## pcrA (DNA 3'-5' helicase), Helicobacter pylori

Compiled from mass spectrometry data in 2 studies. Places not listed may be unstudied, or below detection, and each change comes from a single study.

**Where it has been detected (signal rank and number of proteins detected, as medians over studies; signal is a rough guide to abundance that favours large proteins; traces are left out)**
cultured cells: #960 of 1900 (2 studies, 670 to 1200)

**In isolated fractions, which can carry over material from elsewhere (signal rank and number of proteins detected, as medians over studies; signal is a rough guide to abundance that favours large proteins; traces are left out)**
cultured cells, shaving supernatant: #200 of 800 (1 study)

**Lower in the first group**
trypsin shaving vs no trypsin, 10 min, unfixed cells — shaving supernatant of live Helicobacter pylori strain J99 cells — 1.5-fold (n=4)
trypsin shaving vs no trypsin, 20 min, unfixed cells — shaving supernatant of live Helicobacter pylori strain J99 cells — 1.7-fold (n=4)
trypsin shaving vs no trypsin, 30 min, unfixed cells — shaving supernatant of live Helicobacter pylori strain J99 cells — 1.8-fold (n=4)